**RBP4 – Retinol-binding protein 4 in Gallus gallus [P41263]**

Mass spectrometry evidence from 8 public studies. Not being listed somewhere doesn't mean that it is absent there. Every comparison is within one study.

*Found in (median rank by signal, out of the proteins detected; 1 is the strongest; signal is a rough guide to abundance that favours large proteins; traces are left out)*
blood plasma	no. 52 of 410 (2 studies, 35 to 70)
liver	no. 840 of 5300 (1 study)
brain	no. 1800 of 6300 (1 study)
midbrain	no. 3000 of 5800 (1 study)
bursa of Fabricius (Gallus gallus with Reticuloendotheliosis virus)	no. 3400 of 5600 (1 study)

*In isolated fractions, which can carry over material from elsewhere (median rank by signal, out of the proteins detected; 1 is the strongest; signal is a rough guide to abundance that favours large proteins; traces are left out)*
egg yolk, extracellular vesicles	no. 130 of 490 (1 study)

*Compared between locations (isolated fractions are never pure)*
Gallus gallus embryo cells | migrasomes (collagen) vs cell body | 3.4-fold higher (n=3)
Gallus gallus embryo cells | migrasomes (trypsin) vs cell body | 3.5-fold higher (n=2)